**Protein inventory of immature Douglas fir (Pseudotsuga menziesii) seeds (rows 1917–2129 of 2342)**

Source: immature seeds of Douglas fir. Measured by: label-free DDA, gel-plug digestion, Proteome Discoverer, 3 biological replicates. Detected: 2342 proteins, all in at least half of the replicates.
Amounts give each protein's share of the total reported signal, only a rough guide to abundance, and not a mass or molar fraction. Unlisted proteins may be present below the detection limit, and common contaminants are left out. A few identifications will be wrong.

short-chain dehydrogenase reductase 2a-like (PSME_00042093-RA): 13 ppm; branchpoint-bridging protein-like (PSME_00023166-RA): 13 ppm, found in 2 of 3; indole-3-glycerol phosphate synthase, chloroplastic (PSME_00022814-RA): 13 ppm, found in 2 of 3; phosphoribosylaminoimidazole carboxylase, chloroplastic (PSME_00019029-RA): 12 ppm, found in 2 of 3; intracellular hyaluronan-binding protein 4 isoform X1 (PSME_00002506-RA): 12 ppm, found in 2 of 3; glucan endo-1,3-beta-glucosidase 3 isoform X2 (PSME_00045097-RA): 12 ppm, found in 2 of 3; heterogeneous nuclear ribonucleoprotein A2 homolog 1 (PSME_00041420-RA): 12 ppm; non-specific phospholipase C4 isoform X2 (PSME_00044127-RA): 12 ppm; hexokinase-2-like (PSME_00005124-RA): 12 ppm, found in 2 of 3; uninformative (PSME_00042516-RA): 12 ppm, found in 2 of 3; uracil phosphoribosyltransferase (PSME_00034437-RA): 12 ppm; probable methyltransferase PMT9 isoform X1 (PSME_00011927-RA): 12 ppm; 40S ribosomal protein S15-like (PSME_00037713-RA): 12 ppm, found in 2 of 3; allene oxide synthase (PSME_00020894-RA): 12 ppm, found in 2 of 3; alcohol dehydrogenase-like 4 (PSME_00025526-RA): 12 ppm; calcium-dependent phosphotriesterase superfamily protein (PSME_00024970-RA): 12 ppm, found in 2 of 3; ubiquitin receptor RAD23d (PSME_00021033-RA): 12 ppm, found in 2 of 3; RNA-binding family protein (PSME_00015524-RA): 12 ppm, found in 2 of 3.
clavaminate synthase-like protein At3g21360 (PSME_00041041-RA): 12 ppm; adipocyte plasma membrane-associated protein-like (PSME_00037866-RA): 12 ppm; LOW QUALITY PROTEIN: serine carboxypeptidase 2-like (PSME_00024729-RA): 12 ppm, found in 2 of 3; probable receptor protein kinase TMK1 (PSME_00054912-RA): 12 ppm; geranylgeranyl diphosphate reductase, chloroplastic (PSME_00046546-RA): 12 ppm; peroxidase 12 (PSME_00048508-RA): 12 ppm, found in 2 of 3; probable aldo-keto reductase 1 isoform X2 (PSME_00032877-RA): 12 ppm, found in 2 of 3; small nuclear ribonucleoprotein E isoform X1 (PSME_00033648-RA): 12 ppm; L-gulonolactone oxidase-like (PSME_00030771-RA): 12 ppm; 37S ribosomal protein S9, mitochondrial (PSME_00037499-RA): 12 ppm; alpha-soluble NSF attachment protein-like (PSME_00039135-RA): 12 ppm; E3 UFM1-protein ligase 1 homolog isoform X2 (PSME_00005486-RA): 12 ppm; protein ELC-like (PSME_00040080-RA): 12 ppm; methionine S-methyltransferase (PSME_00022498-RA): 12 ppm; senescence/dehydration-associated protein (PSME_00003381-RA): 12 ppm, found in 2 of 3; ketol-acid reductoisomerase, chloroplast precursor, putative (PSME_00027399-RA): 12 ppm, found in 2 of 3; probable apyrase 2 isoform X2 (PSME_00046404-RA): 12 ppm; BURP domain protein precursor (PSME_00024955-RA): 12 ppm, found in 2 of 3.
thioredoxin reductase 1 (PSME_00055856-RA): 12 ppm, found in 2 of 3; PSME_00013004-RA: 12 ppm, found in 2 of 3; quinone oxidoreductase-like protein 2 homolog (PSME_00022759-RA): 12 ppm; nascent polypeptide-associated complex subunit alpha-like protein 1 (PSME_00019388-RA): 12 ppm; CTP synthase-like isoform X1 (PSME_00025818-RA): 11 ppm; L-type lectin-domain containing receptor kinase IV.4-like (PSME_00033524-RA): 11 ppm; pyruvate decarboxylase 2 (PSME_00029234-RA): 11 ppm; protein BONZAI 1-like (PSME_00007206-RA): 11 ppm; pantothenate kinase 2 isoform X1 (PSME_00016590-RA): 11 ppm, found in 2 of 3; asparagine synthetase (PSME_00017263-RA): 11 ppm; ADP-glucose phosphorylase (PSME_00001542-RA): 11 ppm, found in 2 of 3; peroxidase 17-like (PSME_00048542-RA): 11 ppm; protein TIC110, chloroplastic-like (PSME_00009173-RA): 11 ppm; probable linoleate 9S-lipoxygenase 5 isoform X1 (PSME_00017953-RA): 11 ppm, found in 2 of 3; histone acetyltransferase type B catalytic subunit (PSME_00032667-RA): 11 ppm; putative G3BP-like protein isoform X1 (PSME_00006402-RA): 11 ppm; Heterodimeric geranylgeranyl pyrophosphate synthase small subunit (PSME_00054504-RA): 11 ppm; protein ECERIFERUM 26-like (PSME_00012239-RA): 11 ppm.
phosphoglycolate phosphatase 1B, chloroplastic-like (PSME_00032483-RA): 11 ppm; probable linoleate 9S-lipoxygenase 5 isoform X1 (PSME_00003701-RA): 11 ppm, found in 2 of 3; ATP-dependent Clp protease proteolytic subunit 6, chloroplastic (PSME_00022661-RA): 11 ppm, found in 2 of 3; pleckstrin homology domain-containing family A member 8-like (PSME_00011074-RA): 11 ppm; zeaxanthin epoxidase, chloroplastic-like isoform X1 (PSME_00029245-RA): 11 ppm; guanine nucleotide-binding protein subunit beta-2 (PSME_00019641-RA): 11 ppm; nucleoside diphosphate kinase 2, chloroplastic (PSME_00036809-RA): 11 ppm; vacuolar-processing enzyme (PSME_00000557-RA): 11 ppm, found in 2 of 3; In2-1 protein (PSME_00007302-RA): 11 ppm; nitrilase/nitrile hydratase NIT4A-like protein (PSME_00032826-RA): 11 ppm; probable polygalacturonase non-catalytic subunit JP650 (PSME_00011367-RA): 11 ppm, found in 2 of 3; tRNA (cytosine(34)-C(5))-methyltransferase (PSME_00029503-RA): 11 ppm; ER membrane protein complex subunit 7 homolog isoform X2 (PSME_00007659-RA): 10 ppm; uninformative (PSME_00011543-RA): 10 ppm; alpha-glucan water dikinase, chloroplastic-like (PSME_00010361-RA): 10 ppm; protein BOBBER 1 (PSME_00042198-RA): 10 ppm, found in 2 of 3; Uncharacterized protein isoform 1 (PSME_00040673-RA): 10 ppm; leucine--tRNA ligase, cytoplasmic (PSME_00025010-RA): 10 ppm, found in 2 of 3.
CAS1_BOVIN: 10 ppm; WPP domain-interacting protein 2 (PSME_00003185-RA): 10 ppm; small glutamine-rich tetratricopeptide repeat-containing protein-like (PSME_00037608-RA): 10 ppm; GTP-binding protein YPTM2 (PSME_00007553-RA): 10 ppm; eukaryotic translation initiation factor 3 subunit C (PSME_00007812-RA): 10 ppm; RNA-binding protein 24-B (PSME_00029357-RA): 10 ppm, found in 2 of 3; Uncharacterized oxidoreductase (PSME_00050230-RA): 10 ppm; mitochondrial import inner membrane translocase subunit tim54 isoform X2 (PSME_00040503-RA): 10 ppm; BAHD acyltransferase DCR (PSME_00056043-RA): 10 ppm; putative phosphatidylglycerol/phosphatidylinositol transfer protein DDB_G0282179 (PSME_00047875-RA): 10 ppm, found in 2 of 3; trehalose phosphate synthase (PSME_00051561-RA): 9.9 ppm; putative formamidase C869.04 isoform X4 (PSME_00001217-RA): 9.9 ppm, found in 2 of 3; alpha,alpha-trehalose-phosphate synthase (PSME_00053340-RA): 9.9 ppm; ADP-glucose pyrophosphorylase family protein (PSME_00007503-RA): 9.9 ppm; not_annotated (PSME_00018174-RA): 9.8 ppm, found in 2 of 3; glycine-rich protein DOT1 (PSME_00007364-RA): 9.7 ppm; monodehydroascorbate reductase, chloroplastic isoform X1 (PSME_00019246-RA): 9.6 ppm; peroxidase 72-like (PSME_00008666-RA): 9.6 ppm.
probable apyrase 1 (PSME_00021353-RA): 9.6 ppm; ADP,ATP carrier protein 2, chloroplastic (PSME_00043997-RA): 9.6 ppm, found in 2 of 3; PSME_00000323-RA: 9.6 ppm, found in 2 of 3; ABC transporter F family member 3 (PSME_00003972-RA): 9.5 ppm; purple acid phosphatase 15 (PSME_00012895-RA): 9.5 ppm; Fatty acid amide hydrolase (PSME_00032714-RA): 9.5 ppm; cyprosin (PSME_00022064-RA): 9.5 ppm; indole-3-acetic acid-amido synthetase GH3.6 (PSME_00030829-RA): 9.5 ppm; U3 small nucleolar RNA-interacting protein 2-like (PSME_00034555-RA): 9.5 ppm, found in 2 of 3; nuclear pore complex protein NUP155 (PSME_00006668-RA): 9.5 ppm; tubulin beta-8 chain (PSME_00017671-RA): 9.4 ppm; NECAP-like protein CG9132 (PSME_00034021-RA): 9.4 ppm, found in 2 of 3; threonine dehydratase biosynthetic, chloroplastic (PSME_00025338-RA): 9.4 ppm, found in 2 of 3; ribosome-recycling factor, chloroplastic isoform X1 (PSME_00002423-RA): 9.3 ppm, found in 2 of 3; WD-40 repeat-containing protein MSI1 (PSME_00014113-RA): 9.3 ppm, found in 2 of 3; ribosomal protein S8 (chloroplast) (PSME_00034559-RA): 9.3 ppm, found in 2 of 3; ran-binding protein 10-like isoform X2 (PSME_00044683-RA): 9.3 ppm; sucrose nonfermenting 4-like protein isoform X2 (PSME_00035642-RA): 9.3 ppm.
DEAD-box ATP-dependent RNA helicase 35 (PSME_00012859-RA): 9.3 ppm, found in 2 of 3; leucine--tRNA ligase, cytoplasmic (PSME_00000738-RA): 9.3 ppm, found in 2 of 3; peroxisomal primary amine oxidase (PSME_00027585-RA): 9.2 ppm; peptidyl-prolyl cis-trans isomerase CYP22 (PSME_00015876-RA): 9.1 ppm; hyoscyamine 6-dioxygenase-like (PSME_00023641-RA): 9.1 ppm, found in 2 of 3; Uncharacterized protein TCM_006229 (PSME_00037317-RA): 9 ppm; brefeldin A-inhibited guanine nucleotide-exchange protein 2 (PSME_00031685-RA): 9 ppm; peroxiredoxin-2F, mitochondrial isoform X1 (PSME_00048485-RA): 9 ppm; flowering time control protein FCA isoform X2 (PSME_00003705-RA): 8.9 ppm, found in 2 of 3; Xyloglucan endotransglucosylase/hydrolase protein 32 isoform 1 (PSME_00033686-RA): 8.9 ppm, found in 2 of 3; flap endonuclease 1 (PSME_00010697-RA): 8.9 ppm, found in 2 of 3; thymidylate kinase isoform X2 (PSME_00042852-RA): 8.9 ppm, found in 2 of 3; mitogen-activated protein kinase kinase 6 (PSME_00024376-RA): 8.9 ppm, found in 2 of 3; heat shock cognate 70 kDa protein 2 (PSME_00040042-RA): 8.9 ppm, found in 2 of 3; 40S ribosomal protein S25-2-like (PSME_00018601-RA): 8.8 ppm; Peroxidase 5 (PSME_00005113-RA): 8.7 ppm; serine hydroxymethyltransferase 3, chloroplastic-like (PSME_00024535-RA): 8.7 ppm; nudix hydrolase 19, chloroplastic (PSME_00006060-RA): 8.7 ppm.
germin-like protein subfamily 1 member 1 (PSME_00052358-RA): 8.7 ppm, found in 2 of 3; ubiquitin-like modifier-activating enzyme 5 isoform X1 (PSME_00035440-RA): 8.7 ppm; LOW QUALITY PROTEIN: anthocyanidin 3-O-glucosyltransferase 2-like (PSME_00008547-RA): 8.7 ppm, found in 2 of 3; pumilio homolog 2-like (PSME_00007228-RA): 8.7 ppm; histone acetyltransferase HAC1 (PSME_00016862-RA): 8.7 ppm; stem-specific protein TSJT1 (PSME_00003132-RA): 8.6 ppm, found in 2 of 3; splicing factor 3B subunit 1 (PSME_00056337-RA): 8.6 ppm; ALG-2 interacting protein X (PSME_00039587-RA): 8.6 ppm; THO complex subunit 4D (PSME_00007870-RA): 8.6 ppm, found in 2 of 3; V-type proton ATPase subunit H (PSME_00001581-RA): 8.5 ppm, found in 2 of 3; importin subunit beta-1 (PSME_00023683-RA): 8.5 ppm; BAH and coiled-coil domain-containing protein 1-like (PSME_00045898-RA): 8.5 ppm, found in 2 of 3; protein transport protein SEC23 (PSME_00025239-RA): 8.5 ppm; dynamin-related protein 3A (PSME_00009567-RA): 8.5 ppm; protein MSP1-like (PSME_00002806-RA): 8.4 ppm; beta-glucosidase 12-like isoform X2 (PSME_00015091-RA): 8.4 ppm; phosducin-like protein 3 isoform X1 (PSME_00010799-RA): 8.3 ppm; 5-methyltetrahydropteroyltriglutamate--homocysteine methyltransferase 1 (PSME_00002768-RA): 8.3 ppm.
protein RST1 (PSME_00019261-RA): 8.3 ppm, found in 2 of 3; probable peroxidase 61 (PSME_00049299-RA): 8.2 ppm; tyrosyl-DNA phosphodiesterase 2-like isoformX1 (PSME_00029523-RA): 8.2 ppm; peptidyl-prolyl cis-trans isomerase CYP40 (PSME_00010934-RA): 8.2 ppm; mannosyl-oligosaccharide 1,2-alpha-mannosidase MNS3 isoform X2 (PSME_00004217-RA): 8.2 ppm, found in 2 of 3; LOW QUALITY PROTEIN: chromatin modification-related protein eaf-1-like (PSME_00009407-RA): 8.2 ppm, found in 2 of 3; sucrose synthase 2 (PSME_00003877-RA): 8.1 ppm; alkaline/neutral invertase CINV2-like (PSME_00049674-RA): 8.1 ppm, found in 2 of 3; V-type proton ATPase subunit a3 (PSME_00002523-RA): 8.1 ppm; ethanolamine-phosphate cytidylyltransferase (PSME_00012560-RA): 8.1 ppm, found in 2 of 3; acyl-CoA-binding domain-containing protein 4 (PSME_00010716-RA): 8.1 ppm; Tetratricopeptide repeat protein 1 (PSME_00037712-RA): 8 ppm; L-gulonolactone oxidase (PSME_00003745-RA): 8 ppm; Coatomer subunit beta-1 (PSME_00012870-RA): 7.9 ppm; ATP sulfurylase 2 (PSME_00035372-RA): 7.8 ppm; ubiquitin domain-containing protein DSK2a-like (PSME_00002468-RA): 7.8 ppm; aspartic proteinase Asp1 (PSME_00019161-RA): 7.8 ppm, found in 2 of 3; not_annotated (PSME_00045455-RA): 7.8 ppm.
vacuolar protein sorting-associated protein 4B-like (PSME_00015638-RA): 7.7 ppm; zinc finger protein, putative (PSME_00037039-RA): 7.7 ppm, found in 2 of 3; 3-dehydrosphinganine reductase TSC10A-like (PSME_00006327-RA): 7.7 ppm, found in 2 of 3; actin cytoskeleton-regulatory complex protein PAN1 (PSME_00028035-RA): 7.7 ppm; nucleolar and coiled-body phosphoprotein 1-like (PSME_00006462-RA): 7.6 ppm; (+)-neomenthol dehydrogenase-like isoform X1 (PSME_00030154-RA): 7.6 ppm; mitochondrial import inner membrane translocase subunit TIM44-2 (PSME_00032288-RA): 7.6 ppm; random slug protein 5-like (PSME_00020973-RA): 7.6 ppm; PI-PLC X domain-containing protein At5g67130 (PSME_00036137-RA): 7.6 ppm; DNA-directed RNA polymerases II and V subunit 8A-like (PSME_00036384-RA): 7.6 ppm, found in 2 of 3; trans-cinnamate 4-monooxygenase (PSME_00010733-RA): 7.6 ppm, found in 2 of 3; copper chaperone for superoxide dismutase, chloroplastic (PSME_00023315-RA): 7.5 ppm; thioredoxin O1, mitochondrial-like isoform X1 (PSME_00014878-RA): 7.5 ppm, found in 2 of 3; probable methyltransferase PMT3 (PSME_00049036-RA): 7.5 ppm; methionine S-methyltransferase (PSME_00022499-RA): 7.5 ppm, found in 2 of 3; reticulocalbin-1 (PSME_00045596-RA): 7.5 ppm; 14-3-3-like protein GF14 iota isoform X2 (PSME_00005676-RA): 7.4 ppm; putative nuclear matrix constituent protein 1-like protein isoform X2 (PSME_00016217-RA): 7.4 ppm, found in 2 of 3.
histone H2A (PSME_00034360-RA): 7.4 ppm, found in 2 of 3; UBP1-associated protein 2C (PSME_00044511-RA): 7.3 ppm; purple acid phosphatase superfamily protein (PSME_00025257-RA): 7.3 ppm; probable inactive serine/threonine-protein kinase scy1 (PSME_00013198-RA): 7.3 ppm; heat shock protein 70 (PSME_00010930-RA): 7.3 ppm; galacturonosyltransferase 8 (PSME_00052690-RA): 7.3 ppm, found in 2 of 3; Xyloglucan endotransglucosylase/hydrolase protein A precursor, putative (PSME_00000657-RA): 7.2 ppm, found in 2 of 3; large proline-rich protein BAG6-like (PSME_00017472-RA): 7.2 ppm, found in 2 of 3; alpha-amylase-like (PSME_00011482-RA): 7.2 ppm, found in 2 of 3; cinnamoyl-CoA reductase family protein (PSME_00018649-RA): 7.2 ppm; zinc-binding alcohol dehydrogenase domain-containing protein 2 (PSME_00010583-RA): 7.1 ppm, found in 2 of 3; cell division control protein 48 homolog D (PSME_00025512-RA): 7.1 ppm; CBS domain-containing protein CBSCBSPB3 (PSME_00022497-RA): 7.1 ppm; protein decapping 5 isoform X1 (PSME_00002437-RA): 7.1 ppm; ATP binding protein, putative (PSME_00005192-RA): 7 ppm; phosphoglycerate mutase (PSME_00036591-RA): 7 ppm, found in 2 of 3; peroxidase 41-like (PSME_00017414-RA): 7 ppm, found in 2 of 3; protein disulfide oxidoreductase, putative (PSME_00026375-RA): 6.9 ppm.
expansin-like protein precursor (PSME_00039258-RA): 6.9 ppm, found in 2 of 3; zinc finger CCCH domain-containing protein 14-like (PSME_00034990-RA): 6.9 ppm; omega-hydroxypalmitate O-feruloyl transferase (PSME_00022329-RA): 6.8 ppm; VHS domain-containing protein At3g16270 isoform X1 (PSME_00037495-RA): 6.8 ppm, found in 2 of 3; translational activator GCN1 (PSME_00028415-RA): 6.8 ppm; dihydroorotase, mitochondrial-like isoform X1 (PSME_00027753-RA): 6.8 ppm, found in 2 of 3; eukaryotic translation initiation factor 4G-like (PSME_00004165-RA): 6.7 ppm; GTP binding protein (PSME_00039953-RA): 6.7 ppm; threonine dehydratase biosynthetic, chloroplastic (PSME_00000841-RA): 6.7 ppm; probable inactive receptor kinase At2g26730 (PSME_00019295-RA): 6.7 ppm; synaptotagmin-2 (PSME_00045104-RA): 6.7 ppm, found in 2 of 3; glycerophosphodiester phosphodiesterase GDPD6-like (PSME_00022438-RA): 6.7 ppm, found in 2 of 3; alanine--tRNA ligase-like (PSME_00027325-RA): 6.7 ppm, found in 2 of 3; DEAD-box ATP-dependent RNA helicase 8 (PSME_00029838-RA): 6.7 ppm, found in 2 of 3; patellin-3 (PSME_00024602-RA): 6.7 ppm, found in 2 of 3.